**Glycine max LOC100815037 Beta-galactosidase**

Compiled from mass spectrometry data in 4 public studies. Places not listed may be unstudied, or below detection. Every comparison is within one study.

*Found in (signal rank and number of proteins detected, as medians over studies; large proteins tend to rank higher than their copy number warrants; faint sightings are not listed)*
radicle | rank 950 of 3100 (1 study)
seed | rank 2000 of 3500 (1 study)
alternative protein food | rank 2900 of 4300 (1 study)
root | rank 3400 of 5500 (1 study)